## CHLREDRAFT_93758 Predicted protein in Chlamydomonas reinhardtii

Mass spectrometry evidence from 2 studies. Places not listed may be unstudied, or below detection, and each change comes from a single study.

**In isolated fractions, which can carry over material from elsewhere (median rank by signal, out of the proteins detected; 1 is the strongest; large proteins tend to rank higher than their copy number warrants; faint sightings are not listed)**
  cultured cells, culture medium — rank 19 of 690 (1 study)

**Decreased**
  0.2 M NaCl for 18 h vs time-matched control without added NaCl — cultures of Chlamydomonas reinhardtii low-starch strain CC-4325 sta1-1 grown in TAP medium — 1.3× (n=2)
  0.2 M NaCl for 18 h vs onset of NaCl stress (0 h) — cultures of Chlamydomonas reinhardtii low-starch strain CC-4325 sta1-1 grown in TAP medium — 1.4× (n=2)